Felis catus SERPINB9 Serpin domain-containing protein

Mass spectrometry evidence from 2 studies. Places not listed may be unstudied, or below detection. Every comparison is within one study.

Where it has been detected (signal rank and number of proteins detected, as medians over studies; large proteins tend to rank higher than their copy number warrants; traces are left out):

• renal medulla; no. 1100 of 2400 (1 study)
• oocytes; no. 1400 of 3200 (1 study)
• renal cortex; no. 1700 of 2600 (1 study)